## SAUSA300_0844, Type II NADH:quinone oxidoreductase in Staphylococcus aureus

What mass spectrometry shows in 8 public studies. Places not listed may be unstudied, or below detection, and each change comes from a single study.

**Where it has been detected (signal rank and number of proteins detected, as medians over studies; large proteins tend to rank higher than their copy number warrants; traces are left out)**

- cultured cells; rank 78 of 1400 (7 studies, 47 to 210)

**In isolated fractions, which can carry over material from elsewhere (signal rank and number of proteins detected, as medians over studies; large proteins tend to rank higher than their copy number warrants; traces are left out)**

- cultured cells, culture medium; rank 140 of 1400 (1 study)
- cultured cells, cell surface; rank 150 of 560 (1 study)

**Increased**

- Staphylococcus aureus JE2 (MRSA) cultures grown on agar | growth in milk vs growth on BHI | 1.7-fold (n=5)
- Staphylococcus aureus JE2 (MRSA) cultures grown on agar | growth in milk vs growth on bovine serum | 2.3-fold (n=5)

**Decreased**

- Staphylococcus aureus USA300 LAC wild-type cells grown in TSB | 500 µM 2,2-dipyridyl (6 h) vs untreated | 2.2-fold (n=3)
- secreted proteins from Staphylococcus aureus USA300 LAC cultures grown in TSB | 6 h vs 3 h of growth | 2.9-fold (n=4)
- secreted proteins from Staphylococcus aureus USA300 LAC cultures grown in TSB | 16 h vs 3 h of growth | 8.2-fold (n=4)